== Oxidized phospholipids in human MDA-MB-231 breast cancer cells after 2 h of 10 µM RSL3 ==

MDA-MB-231, a ZEB1-high mesenchymal breast cancer line, was given a high dose of the GPX4 inhibitor RSL3 or DMSO for 2 hours. GPX4 reduces phospholipid hydroperoxides, and its inhibition lets polyunsaturated membrane lipids peroxidize, the defining event of ferroptosis. Oxidized PE, PC and PI species with arachidonate or adrenate chains were measured by targeted MRM.

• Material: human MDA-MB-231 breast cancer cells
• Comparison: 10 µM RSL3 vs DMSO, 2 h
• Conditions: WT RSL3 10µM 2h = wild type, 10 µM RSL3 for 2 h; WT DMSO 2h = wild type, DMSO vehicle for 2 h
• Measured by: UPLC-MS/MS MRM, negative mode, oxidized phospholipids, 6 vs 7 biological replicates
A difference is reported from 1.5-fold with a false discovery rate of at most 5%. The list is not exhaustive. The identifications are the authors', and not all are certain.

Of 35 compounds tested, 20 were higher and none lower in “WT RSL3 10µM 2h” than in “WT DMSO 2h”.

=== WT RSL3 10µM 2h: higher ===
• PE 16:0/22:4;O3 (tentative): 13×, 6/6 agree
• PE 16:0/20:4;O3: 10×, 6/6 agree
• PE 18:1/20:4;O3: 8×, 6/6 agree
• PE 18:0/22:4;O3 (tentative): 6.7×, 6/6 agree
• PE 18:0/20:4;O3: 6.6×, 6/6 agree
• PI 18:0/22:4;O3 (tentative): 5.6×, 3/3 agree
• PI 18:0/20:4;O3: 5.4×, 3/3 agree
• PE 16:0/22:4;O: 4.3×, 6/6 agree
• PI 16:0/20:4;O: 3.8×, 3/3 agree
• PE 18:0/22:4;O2 (tentative): 3.6×, 6/6 agree
• PI 18:1/20:4;O3: 3.1×, 3/3 agree
• PE 18:1/20:4;O2: 2.9×, 6/6 agree
• PI 18:0/20:4;O2: 2.8×, 3/3 agree
• PI 18:0/20:4;O: 2.5×, 3/3 agree
• PE 18:1/20:4;O: 2.4×, 6/6 agree
• PI 18:0/22:4;O: 2.2×, 3/3 agree
• PI 18:1/20:4;O: 2×, 3/3 agree
• PE 18:0/20:4;O: 1.9×, 6/6 agree
• PE 16:0/20:4;O: 1.8×, 6/6 agree
• PE 18:0/20:4;O2: 1.6×, 6/6 agree

Triply oxygenated PE species bearing 20:4 or 22:4 rose most, followed by the corresponding oxidized PI species; all significant changes are increases. Oxidized PC species are not among the increases at this early time. The 22:4 assignments are tentative.